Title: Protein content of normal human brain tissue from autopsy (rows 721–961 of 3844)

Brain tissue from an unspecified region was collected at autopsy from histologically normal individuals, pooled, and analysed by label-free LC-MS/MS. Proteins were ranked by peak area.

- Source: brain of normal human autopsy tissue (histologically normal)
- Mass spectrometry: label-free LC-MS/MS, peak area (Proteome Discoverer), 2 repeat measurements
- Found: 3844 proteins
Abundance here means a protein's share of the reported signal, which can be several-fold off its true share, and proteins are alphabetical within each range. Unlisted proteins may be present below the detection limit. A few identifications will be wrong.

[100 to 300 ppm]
{"gene": "A2M", "description": "Alpha-2-macroglobulin"}
{"gene": "ABHD10", "description": "Palmitoyl-protein thioesterase ABHD10, mitochondrial"}
{"gene": "ACLY", "description": "ATP-citrate synthase"}
{"gene": "ACP1", "description": "Low molecular weight phosphotyrosine protein phosphatase"}
{"gene": "ACTR2", "description": "Actin-related protein 2"}
{"gene": "AGK", "description": "Acylglycerol kinase, mitochondrial"}
{"gene": "AHCY", "description": "Adenosylhomocysteinase"}
{"gene": "AK5", "description": "Adenylate kinase isoenzyme 5"}
{"gene": "AKAP12", "description": "A-kinase anchor protein 12"}
{"gene": "APOE", "description": "Apolipoprotein E"}
{"gene": "APOO", "description": "MICOS complex subunit MIC26"}
{"gene": "AQP1", "description": "Aquaporin-1"}
{"gene": "ARL3", "description": "ADP-ribosylation factor-like protein 3"}
{"gene": "ARPC1A", "description": "Actin-related protein 2/3 complex subunit 1A"}
{"gene": "ARPC2", "description": "Actin-related protein 2/3 complex subunit 2"}
{"gene": "ATIC", "description": "Bifunctional purine biosynthesis protein ATIC"}
{"gene": "ATL1", "description": "Atlastin-1"}
{"gene": "ATP2A1", "description": "Sarcoplasmic/endoplasmic reticulum calcium ATPase 1"}
{"gene": "B2M", "description": "Beta-2-microglobulin"}
{"gene": "BDH1", "description": "D-beta-hydroxybutyrate dehydrogenase, mitochondrial"}
{"gene": "BSG", "description": "Basigin"}
{"gene": "CA1", "description": "Carbonic anhydrase 1"}
{"gene": "CAB39", "description": "Calcium-binding protein 39"}
{"gene": "CACYBP", "description": "Calcyclin-binding protein"}
{"gene": "CADM4", "description": "Cell adhesion molecule 4"}
{"gene": "CAPZA1", "description": "F-actin-capping protein subunit alpha-1"}
{"gene": "CD99L2", "description": "CD99 antigen-like protein 2"}
{"gene": "CDC37", "description": "Hsp90 co-chaperone Cdc37"}
{"gene": "COPS3", "description": "COP9 signalosome complex subunit 3"}
{"gene": "CPNE6", "description": "Copine-6"}
{"gene": "CPNE8", "description": "Copine-8"}
{"gene": "CSNK2A1", "description": "Casein kinase II subunit alpha"}
{"gene": "CSTB", "description": "Cystatin-B"}
{"gene": "CTNNA2", "description": "Catenin alpha-2"}
{"gene": "CTNNB1", "description": "Catenin beta-1"}
{"gene": "CYB5R3", "description": "NADH-cytochrome b5 reductase 3"}
{"gene": "DARS1", "description": "Aspartate--tRNA ligase, cytoplasmic"}
{"gene": "DDT", "description": "D-dopachrome decarboxylase"}
{"gene": "DMXL2", "description": "DmX-like protein 2"}
{"gene": "DYNC1LI2", "description": "Cytoplasmic dynein 1 light intermediate chain 2"}
{"gene": "DYNLRB1", "description": "Dynein light chain roadblock-type 1"}
{"gene": "EEF1D", "description": "Elongation factor 1-delta"}
{"gene": "EFHD2", "description": "EF-hand domain-containing protein D2"}
{"gene": "EHD1", "description": "EH domain-containing protein 1"}
{"gene": "EHD3", "description": "EH domain-containing protein 3"}
{"gene": "ENPP6", "description": "Glycerophosphocholine cholinephosphodiesterase ENPP6"}
{"gene": "EPPK1", "description": "Epiplakin"}
{"gene": "ERP29", "description": "Endoplasmic reticulum resident protein 29"}
{"gene": "EXOC3L4", "description": "Exocyst complex component 3-like protein 4"}
{"gene": "FARSA", "description": "Phenylalanine--tRNA ligase alpha subunit"}
{"gene": "FARSB", "description": "Phenylalanine--tRNA ligase beta subunit"}
{"gene": "FKBP2", "description": "Peptidyl-prolyl cis-trans isomerase FKBP2"}
{"gene": "GANAB", "description": "Neutral alpha-glucosidase AB"}
{"gene": "GLOD4", "description": "Glyoxalase domain-containing protein 4"}
{"gene": "GLS2", "description": "Glutaminase liver isoform, mitochondrial"}
{"gene": "GNA11", "description": "Guanine nucleotide-binding protein subunit alpha-11"}
{"gene": "GNG4", "description": "Guanine nucleotide-binding protein G(I)/G(S)/G(O) subunit gamma-4"}
{"gene": "GNPDA1", "description": "Glucosamine-6-phosphate deaminase 1"}
{"gene": "GPD2", "description": "Glycerol-3-phosphate dehydrogenase, mitochondrial"}
{"gene": "GPX4", "description": "Phospholipid hydroperoxide glutathione peroxidase GPX4"}
{"gene": "GRB2", "description": "Growth factor receptor-bound protein 2"}
{"gene": "GSTM1", "description": "Glutathione S-transferase Mu 1"}
{"gene": "GSTM4", "description": "Glutathione S-transferase Mu 4"}
{"gene": "HACD3", "description": "Very-long-chain (3R)-3-hydroxyacyl-CoA dehydratase 3"}
{"gene": "HAGH", "description": "Hydroxyacylglutathione hydrolase, mitochondrial"}
{"gene": "HDHD2", "description": "Haloacid dehalogenase-like hydrolase domain-containing protein 2"}
{"gene": "HNRNPA3", "description": "Heterogeneous nuclear ribonucleoprotein A3"}
{"gene": "HNRNPAB", "description": "Heterogeneous nuclear ribonucleoprotein A/B"}
{"gene": "HNRNPDL", "description": "Heterogeneous nuclear ribonucleoprotein D-like"}
{"gene": "HNRNPU", "description": "Heterogeneous nuclear ribonucleoprotein U"}
{"gene": "HSDL2", "description": "Hydroxysteroid dehydrogenase-like protein 2"}
{"gene": "HSPA12B", "description": "Heat shock 70 kDa protein 12B"}
{"gene": "IGHA1", "description": "Immunoglobulin heavy constant alpha 1"}
{"gene": "IGHG2", "description": "Immunoglobulin heavy constant gamma 2"}
{"gene": "IGHG4", "description": "Immunoglobulin heavy constant gamma 4"}
{"gene": "JUP", "description": "Junction plakoglobin"}
{"gene": "KIF5B", "description": "Kinesin-1 heavy chain"}
{"gene": "L1CAM", "description": "Neural cell adhesion molecule L1"}
{"gene": "LIN7C", "description": "Protein lin-7 homolog C"}
{"gene": "MACROH2A1", "description": "Core histone macro-H2A.1"}
{"gene": "MAP2K2", "description": "Dual specificity mitogen-activated protein kinase kinase 2"}
{"gene": "MAT2A", "description": "S-adenosylmethionine synthase isoform type-2"}
{"gene": "MT-CO2", "description": "Cytochrome c oxidase subunit 2"}
{"gene": "MT3", "description": "Metallothionein-3"}
{"gene": "MTCH2", "description": "Mitochondrial carrier homolog 2"}
{"gene": "MYH10", "description": "Myosin-10"}
{"gene": "MYH9", "description": "Myosin-9"}
{"gene": "MYL12A", "description": "Myosin regulatory light chain 12A"}
{"gene": "MYL9", "description": "Myosin regulatory light polypeptide 9"}
{"gene": "NADK2", "description": "NAD kinase 2, mitochondrial"}
{"gene": "NAP1L1", "description": "Nucleosome assembly protein 1-like 1"}
{"gene": "NAP1L4", "description": "Nucleosome assembly protein 1-like 4"}
{"gene": "NAXD", "description": "ATP-dependent (S)-NAD(P)H-hydrate dehydratase"}
{"gene": "NCKAP1", "description": "Nck-associated protein 1"}
{"gene": "NCL", "description": "Nucleolin"}
{"gene": "NDRG4", "description": "Protein NDRG4"}
{"gene": "NDUFA12", "description": "NADH dehydrogenase [ubiquinone] 1 alpha subcomplex subunit 12"}
{"gene": "NDUFB1", "description": "NADH dehydrogenase [ubiquinone] 1 beta subcomplex subunit 1"}
{"gene": "NDUFB3", "description": "NADH dehydrogenase [ubiquinone] 1 beta subcomplex subunit 3"}
{"gene": "NDUFB4", "description": "NADH dehydrogenase [ubiquinone] 1 beta subcomplex subunit 4"}
{"gene": "NDUFC2", "description": "NADH dehydrogenase [ubiquinone] 1 subunit C2"}
{"gene": "NDUFS5", "description": "NADH dehydrogenase [ubiquinone] iron-sulfur protein 5"}
{"gene": "NDUFS8", "description": "NADH dehydrogenase [ubiquinone] iron-sulfur protein 8, mitochondrial"}
{"gene": "NPTX1", "description": "Neuronal pentraxin-1"}
{"gene": "NTM", "description": "Neurotrimin"}
{"gene": "OGDHL", "description": "2-oxoglutarate dehydrogenase-like, mitochondrial"}
{"gene": "OMG", "description": "Oligodendrocyte-myelin glycoprotein"}
{"gene": "OPA1", "description": "Dynamin-like GTPase OPA1, mitochondrial"}
{"gene": "P4HB", "description": "Protein disulfide-isomerase"}
{"gene": "PABPC1", "description": "Polyadenylate-binding protein 1"}
{"gene": "PABPC4", "description": "Polyadenylate-binding protein 4"}
{"gene": "PAK2", "description": "Serine/threonine-protein kinase PAK 2"}
{"gene": "PAK3", "description": "Serine/threonine-protein kinase PAK 3"}
{"gene": "PALM", "description": "Paralemmin-1"}
{"gene": "PC", "description": "Pyruvate carboxylase, mitochondrial"}
{"gene": "PDCD6IP", "description": "Programmed cell death 6-interacting protein"}
{"gene": "PHYHIP", "description": "Phytanoyl-CoA hydroxylase-interacting protein"}
{"gene": "PHYHIPL", "description": "Phytanoyl-CoA hydroxylase-interacting protein-like"}
{"gene": "PIP4K2B", "description": "Phosphatidylinositol 5-phosphate 4-kinase type-2 beta"}
{"gene": "PITPNA", "description": "Phosphatidylinositol transfer protein alpha isoform"}
{"gene": "PPA1", "description": "Inorganic pyrophosphatase"}
{"gene": "PPIB", "description": "Peptidyl-prolyl cis-trans isomerase B"}
{"gene": "PPP1R7", "description": "Protein phosphatase 1 regulatory subunit 7"}
{"gene": "PPP2R2A", "description": "Serine/threonine-protein phosphatase 2A 55 kDa regulatory subunit B alpha isoform"}
{"gene": "PPP2R5C", "description": "Serine/threonine-protein phosphatase 2A 56 kDa regulatory subunit gamma isoform"}
{"gene": "PPP2R5D", "description": "Serine/threonine-protein phosphatase 2A 56 kDa regulatory subunit delta isoform"}
{"gene": "PRAF2", "description": "PRA1 family protein 2"}
{"gene": "PRKACA", "description": "cAMP-dependent protein kinase catalytic subunit alpha"}
{"gene": "PRKACB", "description": "cAMP-dependent protein kinase catalytic subunit beta"}
{"gene": "PRKAR2A", "description": "cAMP-dependent protein kinase type II-alpha regulatory subunit"}
{"gene": "RAB18", "description": "Ras-related protein Rab-18"}
{"gene": "RACK1", "description": "Small ribosomal subunit protein RACK1"}
{"gene": "RALA", "description": "Ras-related protein Ral-A"}
{"gene": "RAP2B", "description": "Ras-related protein Rap-2b"}
{"gene": "RPH3A", "description": "Rabphilin-3A"}
{"gene": "RPL12", "description": "Large ribosomal subunit protein uL11"}
{"gene": "RPL29", "description": "Large ribosomal subunit protein eL29"}
{"gene": "RPL30", "description": "Large ribosomal subunit protein eL30"}
{"gene": "RPL7", "description": "Large ribosomal subunit protein uL30"}
{"gene": "RPL7A", "description": "Large ribosomal subunit protein eL8"}
{"gene": "RPLP0", "description": "Large ribosomal subunit protein uL10"}
{"gene": "RPS2", "description": "Small ribosomal subunit protein uS5"}
{"gene": "RPS25", "description": "Small ribosomal subunit protein eS25"}
{"gene": "RPS3", "description": "Small ribosomal subunit protein uS3"}
{"gene": "RPS8", "description": "Small ribosomal subunit protein eS8"}
{"gene": "RTN3", "description": "Reticulon-3"}
{"gene": "S100A13", "description": "Protein S100-A13"}
{"gene": "SDHB", "description": "Succinate dehydrogenase [ubiquinone] iron-sulfur subunit, mitochondrial"}
{"gene": "SH3BGRL2", "description": "SH3 domain-binding glutamic acid-rich-like protein 2"}
{"gene": "SH3BGRL3", "description": "SH3 domain-binding glutamic acid-rich-like protein 3"}
{"gene": "SH3GL3", "description": "Endophilin-A3"}
{"gene": "SIRPG", "description": "Signal-regulatory protein gamma"}
{"gene": "SLC2A3", "description": "Solute carrier family 2, facilitated glucose transporter member 3"}
{"gene": "SLC4A4", "description": "Electrogenic sodium bicarbonate cotransporter 1"}
{"gene": "SLC6A1", "description": "Sodium- and chloride-dependent GABA transporter 1"}
{"gene": "SLC6A17", "description": "Sodium-dependent neutral amino acid transporter SLC6A17"}
{"gene": "SMPDL3B", "description": "Acid sphingomyelinase-like phosphodiesterase 3b"}
{"gene": "SRSF3", "description": "Serine/arginine-rich splicing factor 3"}
{"gene": "SYNPO", "description": "Synaptopodin"}
{"gene": "TLN2", "description": "Talin-2"}
{"gene": "TOLLIP", "description": "Toll-interacting protein"}
{"gene": "TOMM70", "description": "Mitochondrial import receptor subunit TOM70"}
{"gene": "TPD52L2", "description": "Tumor protein D54"}
{"gene": "TRIM2", "description": "Tripartite motif-containing protein 2"}
{"gene": "UBE2L3", "description": "Ubiquitin-conjugating enzyme E2 L3"}
{"gene": "UBE2M", "description": "NEDD8-conjugating enzyme Ubc12"}
{"gene": "VAPA", "description": "Vesicle-associated membrane protein-associated protein A"}
{"gene": "XRCC6", "description": "X-ray repair cross-complementing protein 6"}

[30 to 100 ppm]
{"gene": "AAK1", "name": "AP2-associated protein kinase 1"}
{"gene": "ACAT2", "name": "Acetyl-CoA acetyltransferase, cytosolic"}
{"gene": "ACBD7", "name": "Acyl-CoA-binding domain-containing protein 7"}
{"gene": "ACYP2", "name": "Acylphosphatase-2"}
{"gene": "AK3", "name": "GTP:AMP phosphotransferase AK3, mitochondrial"}
{"gene": "APP", "name": "Amyloid-beta precursor protein"}
{"gene": "ASRGL1", "name": "Isoaspartyl peptidase/L-asparaginase"}
{"gene": "ATP6AP1", "name": "V-type proton ATPase subunit S1"}
{"gene": "CAPNS2", "name": "Calpain small subunit 2"}
{"gene": "DCTN1", "name": "Dynactin subunit 1"}
{"gene": "DHX9", "name": "ATP-dependent RNA helicase A"}
{"gene": "DLG1", "name": "Disks large homolog 1"}
{"gene": "DNA2", "name": "DNA replication ATP-dependent helicase/nuclease DNA2"}
{"gene": "EIF4A3", "name": "Eukaryotic initiation factor 4A-III"}
{"gene": "EIF4H", "name": "Eukaryotic translation initiation factor 4H"}
{"gene": "EIF5A", "name": "Eukaryotic translation initiation factor 5A-1"}
{"gene": "ERMN", "name": "Ermin"}
{"gene": "FABP3", "name": "Fatty acid-binding protein, heart"}
{"gene": "FABP5", "name": "Fatty acid-binding protein 5"}
{"gene": "FAHD1", "name": "Oxaloacetate tautomerase FAHD1, mitochondrial"}
{"gene": "FGG", "name": "Fibrinogen gamma chain"}
{"gene": "GET3", "name": "ATPase GET3"}
{"gene": "GJA1", "name": "Gap junction alpha-1 protein"}
{"gene": "GLO1", "name": "Lactoylglutathione lyase"}
{"gene": "GLRX", "name": "Glutaredoxin-1"}
{"gene": "GNL1", "name": "Guanine nucleotide-binding protein-like 1"}
{"gene": "GNPDA2", "name": "Glucosamine-6-phosphate deaminase 2"}
{"gene": "GRIA2", "name": "Glutamate receptor 2"}
{"gene": "H1-0", "name": "Histone H1.0"}
{"gene": "IDH1", "name": "Isocitrate dehydrogenase [NADP] cytoplasmic"}
{"gene": "KCNAB2", "name": "Voltage-gated potassium channel subunit beta-2"}
{"gene": "KIAA0513", "name": "Uncharacterized protein KIAA0513"}
{"gene": "KRT2", "name": "Keratin, type II cytoskeletal 2 epidermal"}
{"gene": "KRT73", "name": "Keratin, type II cytoskeletal 73"}
{"gene": "LAP3", "name": "Cytosol aminopeptidase"}
{"gene": "LMNA", "name": "Prelamin-A/C"}
{"gene": "NAXE", "name": "NAD(P)H-hydrate epimerase"}
{"gene": "NDUFA13", "name": "NADH dehydrogenase [ubiquinone] 1 alpha subcomplex subunit 13"}
{"gene": "NDUFA8", "name": "NADH dehydrogenase [ubiquinone] 1 alpha subcomplex subunit 8"}
{"gene": "NDUFS7", "name": "NADH dehydrogenase [ubiquinone] iron-sulfur protein 7, mitochondrial"}
{"gene": "NIT2", "name": "Omega-amidase NIT2"}
{"gene": "NTRK3", "name": "NT-3 growth factor receptor"}
{"gene": "NUDT3", "name": "Diphosphoinositol polyphosphate phosphohydrolase 1"}
{"gene": "PAICS", "name": "Bifunctional phosphoribosylaminoimidazole carboxylase/phosphoribosylaminoimidazole succinocarboxamide synthetase"}
{"gene": "PCCB", "name": "Propionyl-CoA carboxylase beta chain, mitochondrial"}
{"gene": "PCYOX1", "name": "Prenylcysteine oxidase 1"}
{"gene": "PGRMC1", "name": "Membrane-associated progesterone receptor component 1"}
{"gene": "PHF24", "name": "PHD finger protein 24"}
{"gene": "PLPP3", "name": "Phospholipid phosphatase 3"}
{"gene": "PNPO", "name": "Pyridoxine-5'-phosphate oxidase"}
{"gene": "PPP1R14A", "name": "Protein phosphatase 1 regulatory subunit 14A"}
{"gene": "PPP2R2D", "name": "Serine/threonine-protein phosphatase 2A 55 kDa regulatory subunit B delta isoform"}
{"gene": "PPP5C", "name": "Serine/threonine-protein phosphatase 5"}
{"gene": "PREP", "name": "Prolyl endopeptidase"}
{"gene": "PSMA4", "name": "Proteasome subunit alpha type-4"}
{"gene": "PSMA5", "name": "Proteasome subunit alpha type-5"}
{"gene": "RPL18", "name": "Large ribosomal subunit protein eL18"}
{"gene": "RPL27A", "name": "Large ribosomal subunit protein uL15"}
{"gene": "RPL35", "name": "Large ribosomal subunit protein uL29"}
{"gene": "RPL5", "name": "Large ribosomal subunit protein uL18"}
{"gene": "RPS9", "name": "Small ribosomal subunit protein uS4"}
{"gene": "SCCPDH", "name": "Saccharopine dehydrogenase-like oxidoreductase"}
{"gene": "SCG2", "name": "Secretogranin-2"}
{"gene": "SH3BGRL", "name": "Adapter SH3BGRL"}
{"gene": "SLC1A4", "name": "Neutral amino acid transporter A"}
{"gene": "SYPL1", "name": "Synaptophysin-like protein 1"}
{"gene": "TPD52", "name": "Tumor protein D52"}
{"gene": "TSC22D1", "name": "TSC22 domain family protein 1"}
{"gene": "TUBAL3", "name": "Tubulin alpha chain-like 3"}
{"gene": "UBE2L5", "name": "Ubiquitin-conjugating enzyme E2 L5"}
{"gene": "USP14", "name": "Ubiquitin carboxyl-terminal hydrolase 14"}
{"gene": "VPS29", "name": "Vacuolar protein sorting-associated protein 29"}
{"gene": "WDR7", "name": "WD repeat-containing protein 7"}